Mitochondrial cardiolipin hydrolase (PLD6), Homo sapiens

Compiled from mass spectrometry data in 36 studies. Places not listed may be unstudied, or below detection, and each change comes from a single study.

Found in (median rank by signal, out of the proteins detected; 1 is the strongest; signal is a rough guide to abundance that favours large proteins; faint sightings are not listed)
- BLM cells | #2000 of 7700 (1 study)
- GAMG cells | #2800 of 6600 (1 study)
- HEK293 cells | #3600 of 7700 (7 studies, 3100 to 5600)
- KBM-7 cells | #3700 of 7500 (1 study)
- MEG-01 cells | #3900 of 7400 (1 study)
- HAP1 cells | #4200 of 7200 (5 studies, 4000 to 5500)
- MDA-MB-231 cells | #4900 of 8300 (2 studies, 4300 to 5500)
- HepG2 cells | #4600 of 7200 (2 studies, 3900 to 5300)
- K562 cells | #4700 of 7200 (2 studies, 4100 to 5400)
- MCF7 cells | #4700 of 6900 (5 studies, 1700 to 5900)
- HCT116 cells | #5200 of 8300 (1 study)

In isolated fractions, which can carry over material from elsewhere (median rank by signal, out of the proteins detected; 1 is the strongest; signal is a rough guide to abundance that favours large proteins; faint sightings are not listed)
- K562 cells, NP-40-soluble fraction | #1400 of 5400 (1 study)

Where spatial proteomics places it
- mitochondrion | NCI-H1975 cells, NCI-H727 cells, Flp-In 293 cells

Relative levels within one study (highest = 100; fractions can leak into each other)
- BT-549 cells 100, HCC1569 cells 68, LCC2 cells 54, MCF7 cells 38, down to HCC70 cells 19
- HCC1419 cells 100, MDA-MB-157 cells 27, BT-20 cells 16, SUM149PT cells 16, down to T47D cells 9
- TANOUE cells 100, MN-60 cells 90, COG-LL-355h cells 56, ALL-PO cells 46, down to MOLT-13 cells 13
- BLM cells 100, MCF7 cells 69, Jurkat cells 51

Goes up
- adrenal gland tissue from children; adrenocortical tumour vs normal adrenal tissue: 2.1× (n=32)
- human JMSU1 bladder cancer cells; erdafitinib-resistant vs parental: 1.8× (n=3)
- human OCI-Ly18 diffuse large B cell lymphoma cells; DOT1L inhibitor plus EZH2 inhibitor vs DMSO: 1.8× (n=4)
- human PSN1 pancreatic cancer cells; JNJ-64619178 plus indisulam (96 h) vs DMSO: 1.5× (n=8)

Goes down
- human acute myeloid leukaemia cells; TGS1 knockdown vs control shRNA: 1.7× (n=3)
- human HCC827 lung adenocarcinoma cells; gefitinib-resistant HCC827/GR vs parental HCC827: 2.3× (n=3)
- human HEK293 cells; ATP5F1B knockout vs wild type: 2.1× (n=3)
- human NB1 neuroblastoma cells; ALKAL2 with lorlatinib vs ALKAL2 alone, 24 h: 1.3× (n=2)

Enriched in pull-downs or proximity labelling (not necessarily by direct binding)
- anti-FLAG pull-downs of mitochondria from human HEK293 Flp-In T-REx cells; FLAG-TOM20 pull-down vs control pull-down: 4.1× (n=4)
- APEX2 proximity-labelling streptavidin pull-downs from human U2OS Flp-In T-REx cells expressing mitochondria-anchored FRB-FIS1; APEX2-ULK1-K46I vs APEX2 alone, both tethered to mitochondria: 3.2× (n=3)